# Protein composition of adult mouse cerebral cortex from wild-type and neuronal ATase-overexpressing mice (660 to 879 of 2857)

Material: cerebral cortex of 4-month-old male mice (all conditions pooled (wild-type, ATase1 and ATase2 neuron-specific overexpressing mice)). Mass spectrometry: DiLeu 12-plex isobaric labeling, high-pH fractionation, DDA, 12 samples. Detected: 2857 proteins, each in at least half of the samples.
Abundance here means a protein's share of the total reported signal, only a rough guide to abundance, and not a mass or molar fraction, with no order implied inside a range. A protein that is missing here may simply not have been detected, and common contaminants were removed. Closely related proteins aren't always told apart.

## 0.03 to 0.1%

| Symbol | Protein id |
| --- | --- |
| Abhd16a | Q9Z1Q2 |
| Acad9 | Q8JZN5 |
| Acadl | P51174 |
| Aco1 | P28271 |
| Acsbg1 | Q99PU5 |
| Actn2 | Q9JI91 |
| Adam11 | Q9R1V4 |
| Adam23 | Q9R1V7 |
| Adcy5 | P84309 |
| Add3 | Q9QYB5 |
| Adk | P55264 |
| Afdn | Q9QZQ1 |
| Afg3l2 | Q8JZQ2 |
| Agfg1 | Q8K2K6 |
| Agrn | A2ASQ1 |
| Ak4 | Q9WUR9 |
| Akr7a2 | Q8CG76 |
| Aldh5a1 | Q8BWF0 |
| Ank1 | Q02357 |
| Anxa6 | P14824 |
| Anxa7 | Q07076 |
| Ap1m1 | P35585 |
| Apoa1 | Q00623 |
| Appl1 | Q8K3H0 |
| Arhgef7 | Q9ES28 |
| Asap1 | Q9QWY8 |
| Atat1 | Q8K341 |
| Atic | Q9CWJ9 |
| Atp5pd | Q9DCX2 |
| Atp6v1g2 | Q9WTT4 |
| Bdh1 | Q80XN0 |
| Blvrb | Q923D2 |
| Bphl | Q8R164 |
| C1qb | P14106 |
| Cacna1a | P97445 |
| Cacng3 | Q9JJV5 |
| Cadps2 | Q8BYR5 |
| Camsap3 | Q80VC9 |
| Capn2 | O08529 |
| Ccdc47 | Q9D024 |
| Cdk5 | P49615 |
| Celf2 | Q9Z0H4 |
| Cenpv | Q9CXS4 |
| Chchd6 | Q91VN4 |
| Cit | P49025 |
| Ckap5 | A2AGT5 |
| Clasp1 | Q80TV8 |
| Copg1 | Q9QZE5 |
| Cops4 | O88544 |
| Cplx1 | P63040 |
| Cpne6 | Q9Z140 |
| Cpt1c | Q8BGD5 |
| Cryab | P23927 |
| Csde1 | Q91W50 |
| Csnk2a1 | Q60737 |
| Cul3 | Q9JLV5 |
| Dazap1 | Q9JII5 |
| Ddx6 | P54823 |
| Dgkb | Q6NS52 |
| Dgkz | Q80UP3 |
| Dip2b | Q3UH60 |
| Dnpep | Q9Z2W0 |
| Dpp3 | Q99KK7 |
| Dpp6 | Q9Z218 |
| Dync1li1 | Q8R1Q8 |
| Eif2s3x/Eif2s3y | Q9Z0N1 |
| Eif4g1 | Q6NZJ6 |
| Eml1 | Q05BC3 |
| Evl | P70429 |
| Ezr | P26040 |
| Fabp5 | Q05816 |
| Farsb | Q9WUA2 |
| Fech | P22315 |
| Fh | P97807 |
| Flna | Q8BTM8 |
| Flot1 | O08917 |
| Frrs1l | B1AXV0 |
| G3bp1 | P97855 |
| Gak | Q99KY4 |
| Gap43 | P06837 |
| Gdap1l1 | Q8VE33 |
| Gk | Q64516 |
| Gnai2 | P08752 |
| Gphn | Q8BUV3 |
| Grin1 | P35438 |
| Grin2a | P35436 |
| Hdgfl2 | Q3UMU9 |
| Hgs | Q99LI8 |
| Hip1r | Q9JKY5 |
| Hmox2 | O70252 |
| Hspa2 | P17156 |
| Hyou1 | Q9JKR6 |
| Ilf3 | Q9Z1X4 |
| Impact | O55091 |
| Itgav | P43406 |
| Ivd | Q9JHI5 |
| Klc2 | O88448 |
| Lama5 | Q61001 |
| Lamc1 | P02468 |
| Lancl2 | Q9JJK2 |
| Letm1 | Q9Z2I0 |
| Lrpprc | Q6PB66 |
| Madd | Q80U28 |
| Map6d1 | Q14BB9 |
| Mapk3 | Q63844 |
| Mars1 | Q68FL6 |
| Mat2a | Q3THS6 |
| Mat2b | Q99LB6 |
| Mpst | Q99J99 |
| Mras | O08989 |
| Mthfd1 | Q922D8 |
| Myh14 | Q6URW6 |
| Nap1l4/Nap1l1 | Q78ZA7 |
| Napa | Q9DB05 |
| Nars1 | Q8BP47 |
| Ndufa6 | Q9CQZ5 |
| Ndufa7 | Q9Z1P6 |
| Ndufs3 | Q9DCT2 |
| Ndufs7 | Q9DC70 |
| Ndufv3 | Q8BK30 |
| Nid1 | P10493 |
| Nid2 | O88322 |
| Nudt3 | Q9JI46 |
| Ociad1 | Q9CRD0 |
| Olfm1 | O88998 |
| Otub1 | Q7TQI3 |
| Pakap | O54931 |
| Palm | Q9Z0P4 |
| Park7 | Q99LX0 |
| Pccb | Q99MN9 |
| Pcmt1 | P23506 |
| Pcyt2 | Q922E4 |
| Pde1b | Q01065 |
| Pdhb | Q9D051 |
| Pex5l | Q8C437 |
| Pfas | Q5SUR0 |
| Pfn1 | P62962 |
| Pgm2l1 | Q8CAA7 |
| Pip4k2c | Q91XU3 |
| Pitpnm1 | O35954 |
| Pitpnm2 | Q6ZPQ6 |
| Plcd1 | Q8R3B1 |
| Por | P37040 |
| Ppp1cb | P62141 |
| Ppp1r9b | Q6R891 |
| Ppp2r2a | Q6P1F6 |
| Ppp5c | Q60676 |
| Prdx1 | P35700 |
| Prdx2 | Q61171 |
| Prepl | Q8C167 |
| Prkar1a | Q9DBC7 |
| Prkca | P20444 |
| Prrc2a | Q7TSC1 |
| Prrc2c | Q3TLH4 |
| Psd3 | Q2PFD7 |
| Psma3 | O70435 |
| Psmb2 | Q9R1P3 |
| Psmc4 | P54775 |
| Psmc6 | P62334 |
| Ptprd | Q64487 |
| Pycr3 | Q9DCC4 |
| Rab14 | Q91V41 |
| Rab3c/Rab3a | P62823 |
| Rabep1 | O35551 |
| Rbfox1/Rbfox2/Rbfox3 | Q9JJ43 |
| Rhoa | Q9QUI0 |
| Rpl15 | Q9CZM2 |
| Rpl18 | P35980 |
| Rpl21 | O09167 |
| Rps13 | P62301 |
| Rps16 | P14131 |
| Rps29 | P62274 |
| Rps9 | Q6ZWN5 |
| Sacm1l | Q9EP69 |
| Samm50 | Q8BGH2 |
| Scai | Q8C8N2 |
| Scyl2 | Q8CFE4 |
| Serpina1c/Serpina1a | Q00896 |
| Sf3a1 | Q8K4Z5 |
| Sf3b1 | Q99NB9 |
| Sfxn1 | Q99JR1 |
| Sfxn5 | Q925N0 |
| Shroom2 | A2ALU4 |
| Slc1a3 | P56564 |
| Slc25a46 | Q9CQS4 |
| Slc32a1 | O35633 |
| Slc6a17 | Q8BJI1 |
| Smarcc2 | Q6PDG5 |
| Snca | O55042 |
| Spag9 | Q58A65 |
| Srgap3 | Q812A2 |
| Srsf6 | Q3TWW8 |
| Stmn1 | P54227 |
| Strn | O55106 |
| Syne1 | Q6ZWR6 |
| Tbc1d10b | Q8BHL3 |
| Thop1 | Q8C1A5 |
| Thrap3 | Q569Z6 |
| Timm9 | Q9WV98 |
| Tmem65 | Q4VAE3 |
| Tnik | P83510 |
| Tom1l2 | Q5SRX1 |
| Tomm70 | Q9CZW5 |
| Tpm4 | Q6IRU2 |
| Tpr | F6ZDS4 |
| Tsn | Q62348 |
| Tufm | Q8BFR5 |
| Txnl1 | Q8CDN6 |
| Txnrd1 | Q9JMH6 |
| Ube2m | P61082 |
| Ube2v2 | Q9D2M8 |
| Ugp2 | Q91ZJ5 |
| Unc13a | Q4KUS2 |
| Uso1 | Q9Z1Z0 |
| Vapb | Q9QY76 |
| Vgf | Q0VGU4 |
| Vps13c | Q8BX70 |
| Vps26b | Q8C0E2 |
| Wdr13 | Q91V09 |
| Xpo1 | Q6P5F9 |